# PUS1 (tRNA pseudouridine synthase 1), Saccharomyces cerevisiae

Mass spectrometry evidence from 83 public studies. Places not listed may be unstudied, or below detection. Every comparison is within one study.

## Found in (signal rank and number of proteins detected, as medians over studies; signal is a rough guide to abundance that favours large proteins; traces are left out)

cultured cells	rank 900 of 3200 (77 studies, middle half 720 to 1100)
meiotic cells	rank 1700 of 2600 (1 study)

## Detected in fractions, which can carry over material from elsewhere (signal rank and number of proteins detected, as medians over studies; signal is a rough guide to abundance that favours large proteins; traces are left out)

cultured cells, ribosomes	rank 290 of 1900 (1 study)
cultured cells, chromatin	rank 660 of 4300 (2 studies, 360 to 960)
cultured cells, soluble fraction	rank 540 of 2700 (2 studies, 540 to 550)
cultured cells, cytosol	rank 660 of 2600 (1 study)

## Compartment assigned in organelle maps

nucleus	yeast cells

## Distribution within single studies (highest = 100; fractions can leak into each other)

fractions of cultured cells: whole 100, crude membranes 20, carbonate-washed membranes 14, ER membranes, Rtn1 immunoisolation 10
fractions of cultured cells: cytosol 100, 3,000 g pellet 25, 1,000 g pellet 19, 24,000 g pellet 17, down to 78,000 g pellet 4

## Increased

Saccharomyces cerevisiae cells | 42 °C for 60 min vs 25 °C, Hsf1-depleted Msn2/4-deleted cells | 2-fold (n=3)
sucrose gradient fractions of formaldehyde-crosslinked cytoplasmic extracts from Saccharomyces cerevisiae BY4741 cells | 10 mM 3-AT (15 min) vs untreated, monosome fraction | 2.1-fold (n=4)
Saccharomyces cerevisiae cells | 2 h recovery vs YPE growth, wild type | 1.7-fold (n=3)

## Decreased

wild-type Saccharomyces cerevisiae cells grown in SCD medium | tunicamycin (4 h) vs untreated | 1.9-fold (n=4)
wild-type Saccharomyces cerevisiae cells grown in SCD medium | tunicamycin (4 h) vs untreated, in rpn4 deletion cells | 1.5-fold (n=4)
Saccharomyces cerevisiae cells | ethanol vs glucose as carbon source, wild type | 1.9-fold (n=4)
whole cells of Saccharomyces cerevisiae strain BY4741 | oleate vs glucose as carbon source | 1.6-fold (n=4)

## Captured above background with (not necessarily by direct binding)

anti-Myc pull-downs from Saccharomyces cerevisiae cells | Myc-tagged N-terminal deletion Stm1 pull-down vs control pull-down | quantified only in Stm1 deltaN (n=3)
anti-FLAG pull-downs from Saccharomyces cerevisiae cells | FLAG-tagged Jlp2 pull-down vs HA-tagged Jlp2 control | 6.9-fold (n=4)

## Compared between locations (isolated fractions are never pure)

high-speed sedimentation fractions of cross-linked lysate of Saccharomyces cerevisiae cells expressing Myc-tagged Tpk3 | pellet vs supernatant fraction, unstressed | 3.1-fold lower (n=3)
Saccharomyces cerevisiae cells expressing Elo3 bait grown in SCD complete medium | Elo3-isolated ER membranes vs whole cell lysate | 6.2-fold lower (n=3)
Saccharomyces cerevisiae cells expressing Rtn1 bait grown in SCD complete medium | Rtn1-isolated ER membranes vs whole cell lysate | 7.5-fold lower (n=3)